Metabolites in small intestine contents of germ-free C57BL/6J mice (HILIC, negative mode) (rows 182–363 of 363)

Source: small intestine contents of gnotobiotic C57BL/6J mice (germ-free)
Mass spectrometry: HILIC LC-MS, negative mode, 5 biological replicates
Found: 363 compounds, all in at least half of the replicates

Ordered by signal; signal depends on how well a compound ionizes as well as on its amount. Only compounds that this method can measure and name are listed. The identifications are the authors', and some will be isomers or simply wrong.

Name	Detected in
Ala-Phe	5/5
Gentianose	5/5
Guanosine	5/5
Fumaric acid	5/5
LPE 20:2	5/5
Gly-Lys	5/5
Phe-Val	5/5
2-Hydroxycinnamic acid	5/5
LPC 20:2	5/5
alpha-Glutamyl-aspartic acid	5/5
His-Glu	5/5
4-Hydroxyphenylpyruvic acid	5/5
LPC 18:3	5/5
Citraconic acid	5/5
Pro-Asp	5/5
Ile-Arg	5/5
Isoleucyl-Phenylalanine	5/5
Ser-Ser	5/5
Pro-Ala	5/5
Sebacic acid	5/5
Met-Ile	5/5
Orotic acid	5/5
Val-Phe	5/5
Phe-Ala	5/5
gamma-Glutamyltyrosine	5/5
Tryptophyl-Leucine	5/5
Thr-Val-Leu	5/5
Linoleoylglycine	5/5
Asp-Gly-Asp	5/5
Fucitol	5/5
Phthalic acid	5/5
Tyr-Asp	5/5
Asn-Ser	5/5
Ile-Met	5/5
4,6-Dihydroxypyrimidine	5/5
Pro-Ser	5/5
N-Acetylneuraminic acid	5/5
Asn-Thr	5/5
Gly-Tyr	5/5
Leucyl-Tyrosine	5/5
Val-Lys	5/5
Phe-Ser	5/5
N-Acetylaspartic acid	5/5
Pro-Leu	5/5
N-Methylglutamic acid	5/5
Pro-Phe	5/5
LPG 18:1	5/5
4-Guanidinobutyric acid	5/5
3-Methoxy-4-hydroxyphenylglycol sulfate	5/5
Asn-Asp	5/5
Lactitol	5/5
Leu-Arg	5/5
N-Acetylglucosaminylasparagine	5/5
Melibiose	5/5
Ala-His	5/5
PG 44:12	5/5
Daidzin	5/5
Val-His	5/5
Asparaginyl-Alanine	5/5
Dimethylarginine	5/5
Phe-Lys	5/5
12-HETE	5/5
LPE 22:6	5/5
Adenine	5/5
4-Hydroxyquinoline-2-carbaldehyde	5/5
Alanyl-lysine	5/5
Ser-Lys	5/5
Gln-Leu	5/5
Ribitol	5/5
Isovitexin	5/5
N-Acetylleucine	5/5
Pro-Hyp	5/5
Gly-Ser	5/5
Trp-Thr	5/5
Valyl-Methionine	5/5
Tyrosyl-Valine	5/5
LPC 20:3	5/5
Vanillin	5/5
LPE 20:3	5/5
Met-Thr	5/5
Met-Gln	5/5
Naringenin 4'-O-glucuronide	5/5
Manninotriose	5/5
LPC 20:4	5/5
Traumatic acid	5/5
Glu-His	5/5
Chenodeoxycholic acid 24-acyl-beta-D-glucuronide	5/5
His-Leu	5/5
2-Methylglutaric acid	5/5
1-Kestose	5/5
Gln-Thr	5/5
Verbascose	5/5
Pro-Glu	5/5
Homovanillic acid sulfate	5/5
Gln-Ala	5/5
Phe-Gly	5/5
Genistin	5/5
Glycyl-Phenylalanine	5/5
Pro-Val	5/5
LPE 20:4	5/5
Hypotaurine	5/5
Wogonoside	5/5
Ser-Tyr	5/5
Xanthosine	5/5
Gly-Pro-Ala	5/5
LPE 18:3	5/5
Leu-His	5/5
N-Oleoylglycine	5/5
Ser-Gly	5/5
N-Acetylgalactosaminitol	5/5
Isoschaftoside	5/5
Phe-Phe	5/5
Asn-Gln	5/5
Ser-Gly-Ser	5/5
N-Acetyltryptophan	5/5
Guanine	5/5
Gly-Asn	5/5
Val-Arg	5/5
3-Hydroxyglutaric acid	5/5
Thr-Gly-Thr	5/5
4-Acetamidobutyric acid	5/5
Pro-Met	5/5
5-Hydroxyindole-3-acetic acid	5/5
Met-Met	5/5
Met-Asp	5/5
His-Gln	5/5
Docosahexaenoic acid	5/5
16-Hydroxyhexadecanoic acid	5/5
Ser-Gln	5/5
N-Acetyltyrosine	5/5
Cytidine	5/5
Sarcosine	5/5
Leu-Trp	5/5
Histidyl-Alanine	5/5
2'-O-Methyluridine	5/5
LPC 14:0	3/5
4-Hydroxyphenyllactic acid	5/5
Sinapic acid	5/5
2-Benzothiazolesulfonic acid	5/5
Gln-Ser	5/5
His-Asp	5/5
N-Oleoyl serine	5/5
Cysteic acid	5/5
Neodiosmin	5/5
N-Acetylphenylalanine	5/5
Homogentisic acid	5/5
Saccharopine	5/5
Trp-Val	5/5
Cysteinesulfinic acid	5/5
LPC 20:5	5/5
N-Acetylornithine	5/5
N-Formylmethionine	5/5
N-Arachidonoyl alanine	5/5
delta-Hydroxylysine	5/5
Lys-Val	5/5
LPC O-16:1	5/5
Purine	5/5
Dodecanedioic acid	5/5
Gly-Arg	5/5
2'-O-Methylinosine	5/5
Met-Ser	5/5
PG 40:8	5/5
3-Hydroxyhippuric acid	5/5
Hexadecanedioic acid	5/5
4-Hydroxy-6-methyl-2-pyrone	5/5
Ala-Arg	5/5
Thr-His	5/5
3-Oxo-1,8-octanedicarboxylic acid	5/5
Ser-His	5/5
o-Tyrosine	5/5
Pimelic acid	5/5
Gentisic acid	5/5
Hydroxycitric acid lactone	5/5
Cholic acid	5/5
Swertisin	5/5
Dehydroascorbic acid	5/5
Formononetin	5/5
Cysteine-glutathione disulfide	5/5
1,4-Cyclohexanedicarboxylic acid	5/5
2'-O-Methylcytidine	5/5
N-Acetylgalactosamine 4-sulfate	5/5
Ribothymidine	5/5